Gsta1, Glutathione S-transferase alpha-1, Rattus norvegicus

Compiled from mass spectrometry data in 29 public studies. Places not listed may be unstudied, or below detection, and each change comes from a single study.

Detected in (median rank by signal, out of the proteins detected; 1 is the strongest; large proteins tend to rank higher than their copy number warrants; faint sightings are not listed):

- primary hepatocytes; no. 6 of 2200 (1 study)
- kidney tubules; no. 50 of 5900 (1 study)
- kidney; no. 68 of 5100 (5 studies, 28 to 100)
- liver; no. 62 of 3300 (12 studies, middle half 32 to 290)
- glomerulus; no. 220 of 6200 (1 study)
- urine; no. 140 of 1900 (1 study)
- liver microtissues; no. 240 of 880 (1 study)
- Sertoli cells; no. 600 of 4400 (1 study)
- testis; no. 540 of 3100 (3 studies, 360 to 740)
- spermatocytes; no. 1000 of 4300 (1 study)
- heart; no. 1900 of 6400 (3 studies, 1900 to 3500)
- spermatids; no. 1600 of 4200 (1 study)
- cardiomyocytes; no. 1600 of 4000 (1 study)
- skeletal muscle; no. 1100 of 1700 (1 study)
- PC12 cells; no. 2200 of 3600 (1 study)
- atrial cardiomyocytes; no. 2500 of 4400 (1 study)
- neurointermediate lobe of pituitary; no. 4600 of 7000 (1 study)

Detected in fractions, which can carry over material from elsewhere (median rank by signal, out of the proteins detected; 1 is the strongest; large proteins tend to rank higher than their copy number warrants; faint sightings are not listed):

- primary hepatocytes, culture medium; no. 4 of 720 (1 study)
- juxtamedullary renal cortex, depleted of abundant proteins; no. 60 of 1500 (1 study)
- outer renal cortex, depleted of abundant proteins; no. 68 of 1500 (1 study)
- liver, microsomes; no. 280 of 5400 (1 study)

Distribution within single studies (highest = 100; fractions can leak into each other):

- liver 100, kidney 54, testis 10, skeletal muscle 1, down to lung 1
- kidney 100, testis 11

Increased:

- high-dose disulfiram vs control diet — liver of adult male Sprague-Dawley rats fed a standard diet — 1.7× (n=8)
- Tbx18 transduction vs GFP transduction — neonatal rat ventricular myocytes in culture — 2× (n=5)

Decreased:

- bile acid diet (1% w/w, 10 days) vs control diet — colonic epithelial cells isolated from male Wistar Munich rats — 1.6× (n=5)
- pork protein diet vs casein diet — liver of male Sprague-Dawley rats — 2× (n=10)
- pregnancy (day 18 of gestation) vs non-pregnant — liver of adult female Wistar rats — 1.8× (n=7)

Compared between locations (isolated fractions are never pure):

- brain vs liver — Rattus norvegicus — quantified only in liver (n=3)
- kidney vs lung — Rattus norvegicus — 88× higher (n=8, technical repeats)
- kidney vs liver — Rattus norvegicus — 2× lower (n=3)
- tubules vs glomeruli, after ex vivo perifusion — Rattus norvegicus — 5.4× higher (n=3)
- liver vs brain — Rattus norvegicus — quantified only in liver (n=8, technical repeats)
- lung vs kidney — Rattus norvegicus — quantified only in kidney (n=4)
- skeletal muscle vs heart — Rattus norvegicus — 2.5× higher (n=8, technical repeats)
- testis vs kidney — Rattus norvegicus — 8.8× lower (n=4)
- testis vs liver — Rattus norvegicus — 10× lower (n=3)